Title: TGGT1_207140 SAG-related sequence SRS49B in Toxoplasma gondii

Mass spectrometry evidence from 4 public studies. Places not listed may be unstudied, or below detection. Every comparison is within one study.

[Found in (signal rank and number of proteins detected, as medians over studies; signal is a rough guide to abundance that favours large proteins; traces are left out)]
- cultured cells — #1800 of 2600 (1 study)
- tachyzoites — #2600 of 4800 (2 studies, 2500 to 2800)

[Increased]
- Toxoplasma gondii tachyzoites (RH dKU80 background) complemented with TgPRO, grown in human fibroblasts and isolated | 1% oxygen vs 21% oxygen, in parasites with RNA-binding-deficient TgPRO mutant | 1.8-fold (n=3)